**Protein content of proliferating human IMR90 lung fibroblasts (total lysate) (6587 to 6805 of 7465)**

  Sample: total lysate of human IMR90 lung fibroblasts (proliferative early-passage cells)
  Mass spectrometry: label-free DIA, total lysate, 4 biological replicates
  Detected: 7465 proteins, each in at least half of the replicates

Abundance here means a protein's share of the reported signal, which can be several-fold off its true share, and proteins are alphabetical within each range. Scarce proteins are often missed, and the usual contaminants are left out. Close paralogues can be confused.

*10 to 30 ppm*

| Symbol | Protein id | Name |
| --- | --- | --- |
| AMPD3 | Q01432 | AMP deaminase 3 |
| ARF3 | P61204 | ADP-ribosylation factor 3 |
| ASAP3 | Q8TDY4 | Arf-GAP with SH3 domain, ANK repeat and PH domain-containing protein 3 |
| ATG2A | Q2TAZ0 | Autophagy-related protein 2 homolog A |
| AURKA | O14965 | Aurora kinase A |
| BUB1B | O60566 | Mitotic checkpoint serine/threonine-protein kinase BUB1 beta |
| CEP131 | Q9UPN4 | Centrosomal protein of 131 kDa |
| CLIP4 | Q8N3C7 | CAP-Gly domain-containing linker protein 4 |
| COQ10B | Q9H8M1 | Coenzyme Q-binding protein COQ10 homolog B, mitochondrial |
| CYB5D2 | Q8WUJ1 | Neuferricin |
| DCAF11 | Q8TEB1 | DDB1- and CUL4-associated factor 11 |
| DNAJB5 | O75953 | DnaJ homolog subfamily B member 5 |
| DNMT3A | Q9Y6K1 | DNA (cytosine-5)-methyltransferase 3A |
| EDRF1 | Q3B7T1 | Erythroid differentiation-related factor 1 |
| FAM111A | Q96PZ2 | Serine protease FAM111A |
| FAM180A | Q6UWF9 | Protein FAM180A |
| GFER | P55789 | FAD-linked sulfhydryl oxidase ALR |
| GTSE1 | Q9NYZ3 | G2 and S phase-expressed protein 1 |
| HAUS7 | Q99871 | HAUS augmin-like complex subunit 7 |
| HERC2 | O95714 | E3 ubiquitin-protein ligase HERC2 |
| HOOK2 | Q96ED9 | Protein Hook homolog 2 |
| IDS | P22304 | Iduronate 2-sulfatase |
| LETMD1 | Q6P1Q0 | LETM1 domain-containing protein 1 |
| LIX1L | Q8IVB5 | LIX1-like protein |
| LYSMD3 | Q7Z3D4 | LysM and putative peptidoglycan-binding domain-containing protein 3 |
| MAPK13 | O15264 | Mitogen-activated protein kinase 13 |
| MFSD6 | Q6ZSS7 | Major facilitator superfamily domain-containing protein 6 |
| MTERF4 | Q7Z6M4 | Transcription termination factor 4, mitochondrial |
| NIN | Q8N4C6 | Ninein |
| NR2F1 | P10589 | COUP transcription factor 1 |
| PFKFB2 | O60825 | 6-phosphofructo-2-kinase/fructose-2,6-bisphosphatase 2 |
| PLCB1 | Q9NQ66 | 1-phosphatidylinositol 4,5-bisphosphate phosphodiesterase beta-1 |
| PLXNB1 | O43157 | Plexin-B1 |
| POLG | P54098 | DNA polymerase subunit gamma-1 |
| POLRMT | O00411 | DNA-directed RNA polymerase, mitochondrial |
| S1PR3 | Q99500 | Sphingosine 1-phosphate receptor 3 |
| SLC30A6 | Q6NXT4 | Zinc transporter 6 |
| TMEM35B | Q8NCS4 | Transmembrane protein 35B |
| TOMM40L | Q969M1 | Mitochondrial import receptor subunit TOM40B |
| TRPM7 | Q96QT4 | Transient receptor potential cation channel subfamily M member 7 |
| TTC28 | Q96AY4 | Tetratricopeptide repeat protein 28 |
| TUBGCP6 | Q96RT7 | Gamma-tubulin complex component 6 |
| VRK3 | Q8IV63 | Serine/threonine-protein kinase VRK3 |
| YY1 | P25490 | Transcriptional repressor protein YY1 |
| ZEB1 | P37275 | Zinc finger E-box-binding homeobox 1 |

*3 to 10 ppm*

| Gene | Protein id | Protein |
| --- | --- | --- |
| ABCD4 | O14678 | Lysosomal cobalamin transporter ABCD4 |
| ABL2 | P42684 | Tyrosine-protein kinase ABL2 |
| ACSS1 | Q9NUB1 | Acetyl-coenzyme A synthetase 2-like, mitochondrial |
| ACTR5 | Q9H9F9 | Actin-related protein 5 |
| ADAM15 | Q13444 | Disintegrin and metalloproteinase domain-containing protein 15 |
| AFG1L | Q8WV93 | AFG1-like ATPase |
| AMOTL1 | Q8IY63 | Angiomotin-like protein 1 |
| ARHGAP29 | Q52LW3 | Rho GTPase-activating protein 29 |
| ARL6 | Q9H0F7 | ADP-ribosylation factor-like protein 6 |
| ARRB1 | P49407 | Beta-arrestin-1 |
| ATF2 | P15336 | Cyclic AMP-dependent transcription factor ATF-2 |
| ATF6 | P18850 | Cyclic AMP-dependent transcription factor ATF-6 alpha |
| ATP11B | Q9Y2G3 | Phospholipid-transporting ATPase IF |
| B3GALNT1 | O75752 | UDP-GalNAc:beta-1,3-N-acetylgalactosaminyltransferase 1 |
| BACH1 | O14867 | Transcription regulator protein BACH1 |
| BAIAP2L1 | Q9UHR4 | BAR/IMD domain-containing adapter protein 2-like 1 |
| BBS2 | Q9BXC9 | BBSome complex member BBS2 |
| BBS7 | Q8IWZ6 | BBSome complex member BBS7 |
| BLTP1 | Q2LD37 | Bridge-like lipid transfer protein family member 1 |
| BRD3 | Q15059 | Bromodomain-containing protein 3 |
| BTRC | Q9Y297 | F-box/WD repeat-containing protein 1A |
| C1orf52 | Q8N6N3 | UPF0690 protein C1orf52 |
| CAPN15 | O75808 | Calpain-15 |
| CASTOR2 | A6NHX0 | Cytosolic arginine sensor for mTORC1 subunit 2 |
| CEP170B | Q9Y4F5 | Centrosomal protein of 170 kDa protein B |
| CEP55 | Q53EZ4 | Centrosomal protein of 55 kDa |
| CHD8 | Q9HCK8 | Chromodomain-helicase-DNA-binding protein 8 |
| CHMP4A | Q9BY43 | Charged multivesicular body protein 4a |
| CHST3 | Q7LGC8 | Carbohydrate sulfotransferase 3 |
| CKAP2L | Q8IYA6 | Cytoskeleton-associated protein 2-like |
| CMIP | Q8IY22 | C-Maf-inducing protein |
| CNOT6 | Q9ULM6 | CCR4-NOT transcription complex subunit 6 |
| COL11A1 | P12107 | Collagen alpha-1(XI) chain |
| COQ9 | O75208 | Ubiquinone biosynthesis protein COQ9, mitochondrial |
| CSNK1D | P48730 | Casein kinase I isoform delta |
| DDX60 | Q8IY21 | Probable ATP-dependent RNA helicase DDX60 |
| DHX32 | Q7L7V1 | Putative pre-mRNA-splicing factor ATP-dependent RNA helicase DHX32 |
| DMXL1 | Q9Y485 | DmX-like protein 1 |
| DMXL2 | Q8TDJ6 | DmX-like protein 2 |
| DROSHA | Q9NRR4 | Ribonuclease 3 |
| DSG2 | Q14126 | Desmoglein-2 |
| DSN1 | Q9H410 | Kinetochore-associated protein DSN1 homolog |
| DYNC2I1 | Q8WVS4 | Cytoplasmic dynein 2 intermediate chain 1 |
| E2F4 | Q16254 | Transcription factor E2F4 |
| E9PCH4 | E9PCH4 | Rap guanine nucleotide exchange factor 6 |
| ECT2 | Q9H8V3 | Protein ECT2 |
| EFCAB14 | O75071 | EF-hand calcium-binding domain-containing protein 14 |
| ENGASE | Q8NFI3 | Cytosolic endo-beta-N-acetylglucosaminidase |
| EP300 | Q09472 | Histone acetyltransferase p300 |
| EP400 | Q96L91 | E1A-binding protein p400 |
| ESS2 | Q96DF8 | Splicing factor ESS-2 homolog |
| FAM107B | Q9H098 | Protein FAM107B |
| FAM193A | A0A1B0GVL4 |  |
| FASTKD1 | Q53R41 | FAST kinase domain-containing protein 1, mitochondrial |
| FBRS | J3KNZ9 | Fibrosin |
| FBXO33 | Q7Z6M2 | F-box only protein 33 |
| FBXO6 | Q9NRD1 | F-box only protein 6 |
| FERRY3 | Q9NQ89 | Ferry endosomal RAB5 effector complex subunit 3 |
| GAB1 | Q13480 | GRB2-associated-binding protein 1 |
| GARRE1 | O15063 | Granule associated Rac and RHOG effector protein 1 |
| GBP2 | P32456 | Guanylate-binding protein 2 |
| GLDC | P23378 | Glycine dehydrogenase (decarboxylating), mitochondrial |
| GMEB1 | Q9Y692 | Glucocorticoid modulatory element-binding protein 1 |
| GPALPP1 | Q8IXQ4 | GPALPP motifs-containing protein 1 |
| GPRIN1 | Q7Z2K8 | G protein-regulated inducer of neurite outgrowth 1 |
| GRAMD2B | Q96HH9 | GRAM domain-containing protein 2B |
| GRB10 | Q13322 | Growth factor receptor-bound protein 10 |
| GSTCD | Q8NEC7 | Glutathione S-transferase C-terminal domain-containing protein |
| HNRNPUL2 | Q1KMD3 | Heterogeneous nuclear ribonucleoprotein U-like protein 2 |
| HSPB8 | Q9UJY1 | Heat shock protein beta-8 |
| HUS1 | O60921 | Checkpoint protein HUS1 |
| INO80 | Q9ULG1 | Chromatin-remodeling ATPase INO80 |
| ITPK1 | Q13572 | Inositol-tetrakisphosphate 1-kinase |
| ITPR2 | Q14571 | Inositol 1,4,5-trisphosphate-gated calcium channel ITPR2 |
| KANSL3 | Q9P2N6 | KAT8 regulatory NSL complex subunit 3 |
| KCTD7 | Q96MP8 | BTB/POZ domain-containing protein KCTD7 |
| KIF18B | Q86Y91 | Kinesin-like protein KIF18B |
| KIF3B | O15066 | Kinesin-like protein KIF3B |
| KMT2A | Q03164 | Histone-lysine N-methyltransferase 2A |
| KRI1 | Q8N9T8 | Protein KRI1 homolog |
| KYNU | Q16719 | Kynureninase |
| LAMA2 | P24043 | Laminin subunit alpha-2 |
| LDLRAD3 | Q86YD5 | Low-density lipoprotein receptor class A domain-containing protein 3 |
| LMBR1 | Q8WVP7 | Limb region 1 protein homolog |
| LPIN3 | Q9BQK8 | Phosphatidate phosphatase LPIN3 |
| LRP4 | O75096 | Low-density lipoprotein receptor-related protein 4 |
| LRP6 | O75581 | Low-density lipoprotein receptor-related protein 6 |
| LRRC32 | Q14392 | Transforming growth factor beta activator LRRC32 |
| LRRC42 | Q9Y546 | Leucine-rich repeat-containing protein 42 |
| LZTS2 | Q9BRK4 | Leucine zipper putative tumor suppressor 2 |
| MAP3K11 | Q16584 | Mitogen-activated protein kinase kinase kinase 11 |
| MAP3K6 | O95382 | Mitogen-activated protein kinase kinase kinase 6 |
| MARCHF7 | Q9H992 | E3 ubiquitin-protein ligase MARCHF7 |
| MARK4 | Q96L34 | MAP/microtubule affinity-regulating kinase 4 |
| MEAF6 | Q9HAF1 | Chromatin modification-related protein MEAF6 |
| MED1 | Q15648 | Mediator of RNA polymerase II transcription subunit 1 |
| MED6 | O75586 | Mediator of RNA polymerase II transcription subunit 6 |
| MED8 | Q96G25 | Mediator of RNA polymerase II transcription subunit 8 |
| MEGF8 | Q7Z7M0 | Multiple epidermal growth factor-like domains protein 8 |
| MIB2 | Q96AX9 | E3 ubiquitin-protein ligase MIB2 |
| MTSS2 | Q765P7 | Protein MTSS 2 |
| N4BP1 | O75113 | NEDD4-binding protein 1 |
| NAV3 | Q8IVL0 | Neuron navigator 3 |
| NCOA3 | Q9Y6Q9 | Nuclear receptor coactivator 3 |
| NEURL4 | Q96JN8 | Neuralized-like protein 4 |
| NFAT5 | O94916 | Nuclear factor of activated T-cells 5 |
| NOL3 | O60936 | Nucleolar protein 3 |
| OPLAH | O14841 | 5-oxoprolinase |
| PARP16 | Q8N5Y8 | Protein mono-ADP-ribosyltransferase PARP16 |
| PCDHGA12 | O60330 | Protocadherin gamma-A12 |
| PEX6 | Q13608 | Peroxisomal ATPase PEX6 |
| PHF3 | Q92576 | PHD finger protein 3 |
| PHYH | O14832 | Phytanoyl-CoA dioxygenase, peroxisomal |
| PLCD3 | Q8N3E9 | 1-phosphatidylinositol 4,5-bisphosphate phosphodiesterase delta-3 |
| PLCL2 | Q9UPR0 | Inactive phospholipase C-like protein 2 |
| PLEKHA5 | Q9HAU0 | Pleckstrin homology domain-containing family A member 5 |
| PLEKHG2 | Q9H7P9 | Pleckstrin homology domain-containing family G member 2 |
| PLEKHG5 | O94827 | Pleckstrin homology domain-containing family G member 5 |
| PMS1 | P54277 | PMS1 protein homolog 1 |
| PNPLA4 | P41247 | Patatin-like phospholipase domain-containing protein 4 |
| POF1B | Q8WVV4 | Protein POF1B |
| PTPN2 | P17706 | Tyrosine-protein phosphatase non-receptor type 2 |
| PTPRJ | Q12913 | Receptor-type tyrosine-protein phosphatase eta |
| REPIN1 | Q9BWE0 | DNA-binding protein REPIN1 |
| RHOQ | P17081 | Rho-related GTP-binding protein RhoQ |
| RNASEL | Q05823 | 2-5A-dependent ribonuclease |
| RNPC3 | Q96LT9 | RNA-binding region-containing protein 3 |
| RSAD1 | Q9HA92 | Radical S-adenosyl methionine domain-containing protein 1, mitochondrial |
| SCAI | Q8N9R8 | Protein SCAI |
| SEC61A2 | Q9H9S3 | Protein transport protein Sec61 subunit alpha isoform 2 |
| SEPTIN6 | Q14141 | Septin-6 |
| SETD2 | Q9BYW2 | Histone-lysine N-methyltransferase SETD2 |
| SETDB1 | Q15047 | Histone-lysine N-methyltransferase SETDB1 |
| SFXN2 | Q96NB2 | Sideroflexin-2 |
| SFXN4 | Q6P4A7 | Sideroflexin-4 |
| SLC25A38 | Q96DW6 | Mitochondrial glycine transporter |
| SLC2A3 | P11169 | Solute carrier family 2, facilitated glucose transporter member 3 |
| SLC38A10 | Q9HBR0 | Solute carrier family 38 member 10 |
| SNX29 | Q8TEQ0 | Sorting nexin-29 |
| SP110 | Q9HB58 | Sp110 nuclear body protein |
| SPG7 | Q9UQ90 | Mitochondrial inner membrane m-AAA protease component paraplegin |
| STK38L | Q9Y2H1 | Serine/threonine-protein kinase 38-like |
| STRIP2 | Q9ULQ0 | Striatin-interacting protein 2 |
| STYX | Q8WUJ0 | Serine/threonine/tyrosine-interacting protein |
| SUDS3 | Q9H7L9 | Sin3 histone deacetylase corepressor complex component SDS3 |
| SUPT20H | Q8NEM7 | Transcription factor SPT20 homolog |
| TADA3 | O75528 | Transcriptional adapter 3 |
| TAF4 | O00268 | Transcription initiation factor TFIID subunit 4 |
| TAGLN3 | Q9UI15 | Transgelin-3 |
| TAPT1 | Q6NXT6 | Transmembrane anterior posterior transformation protein 1 homolog |
| TATDN3 | Q17R31 | Deoxyribonuclease TATDN3 |
| THBS3 | P49746 | Thrombospondin-3 |
| TLCD1 | Q96CP7 | TLC domain-containing protein 1 |
| TMCO4 | Q5TGY1 | Transmembrane and coiled-coil domain-containing protein 4 |
| TMEM126B | Q8IUX1 | Complex I assembly factor TMEM126B, mitochondrial |
| TOP3A | Q13472 | DNA topoisomerase 3-alpha |
| TPD52L1 | Q16890 | Tumor protein D53 |
| TRAF3 | Q13114 | TNF receptor-associated factor 3 |
| TRIM13 | O60858 | E3 ubiquitin-protein ligase TRIM13 |
| TRIM14 | Q14142 | Tripartite motif-containing protein 14 |
| TUBA1C | Q9BQE3 | Tubulin alpha-1C chain |
| UQCC2 | Q9BRT2 | Ubiquinol-cytochrome c reductase complex assembly factor 2 |
| VPS13D | Q5THJ4 | Intermembrane lipid transfer protein VPS13D |
| WAPL | Q7Z5K2 | Wings apart-like protein homolog |
| WDR81 | Q562E7 | WD repeat-containing protein 81 |
| WDTC1 | Q8N5D0 | WD and tetratricopeptide repeats protein 1 |
| YEATS2 | Q9ULM3 | YEATS domain-containing protein 2 |
| ZBTB38 | Q8NAP3 | Zinc finger and BTB domain-containing protein 38 |
| ZCCHC17 | Q9NP64 | Zinc finger CCHC domain-containing protein 17 |
| ZCRB1 | Q8TBF4 | Zinc finger CCHC-type and RNA-binding motif-containing protein 1 |
| ZFYVE9 | O95405 | Zinc finger FYVE domain-containing protein 9 |
| ZMYM3 | Q14202 | Zinc finger MYM-type protein 3 |
| ZNF787 | Q6DD87 | Zinc finger protein 787 |
| ZNF791 | Q3KP31 | Zinc finger protein 791 |